== Q00715 – Histone H2B type 1, Rattus norvegicus ==

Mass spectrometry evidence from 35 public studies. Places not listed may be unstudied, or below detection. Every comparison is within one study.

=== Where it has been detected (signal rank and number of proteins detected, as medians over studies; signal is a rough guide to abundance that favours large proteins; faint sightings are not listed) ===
* bone marrow mesenchymal stromal cells  #6 of 7300 (1 study)
* heart primordium  #11 of 7200 (1 study)
* spleen  #10 of 2600 (1 study)
* lung  #11 of 2700 (1 study)
* primitive heart tube  #18 of 7100 (1 study)
* prostate  #14 of 3900 (1 study)
* INS-1 832/13 cells  #18 of 3200 (1 study)
* trigeminal ganglion  #22 of 4800 (1 study)
* kidney  #28 of 5100 (4 studies, 7 to 46)
* biotube graft  #36 of 1600 (1 study)
* tibialis anterior muscle  #28 of 640 (1 study)
* retina  #22 of 350 (1 study)
* testis  #77 of 2900 (2 studies, 43 to 110)
* heart ventricle  #71 of 2100 (1 study)
* heart  #73 of 2100 (5 studies, 54 to 150)
* tendon  #29 of 220 (1 study)
* muscle  #81 of 1400 (1 study)
* liver  #120 of 2400 (6 studies, 27 to 1600)
* PC12 cells  #160 of 3900 (1 study)
* cardiomyocyte-neuron co-culture  #150 of 2500 (1 study)
* NR8383 cells  #110 of 1200 (1 study)
* skeletal muscle  #170 of 1700 (1 study)
* brain  #230 of 3000 (6 studies, 11 to 900)
* skin  #190 of 780 (1 study)
* urine  #340 of 1900 (1 study)
* lateral septum  #980 of 3800 (1 study)
* INS-1E cells  #820 of 2500 (1 study)

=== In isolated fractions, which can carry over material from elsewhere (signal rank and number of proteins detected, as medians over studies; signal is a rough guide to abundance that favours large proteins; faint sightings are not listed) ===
* precision-cut lung slices, culture medium  #2 of 220 (1 study)
* spermatids, manchette  #11 of 1700 (1 study)
* spleen, extracellular matrix extract  #8 of 480 (1 study)
* kidney, mitochondria  #140 of 810 (1 study)

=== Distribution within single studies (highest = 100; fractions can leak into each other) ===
* spleen 100, lung 58, kidney 37, heart 33, down to brain 11

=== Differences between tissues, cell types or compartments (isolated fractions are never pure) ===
* defect callus with scaffold vs contralateral bone, non-diabetic rats, 21 days [femoral bone tissue of rats]: 1.7-fold lower (n=4)
* liver vs brain [Rattus norvegicus]: 2.2-fold higher (n=8, technical repeats)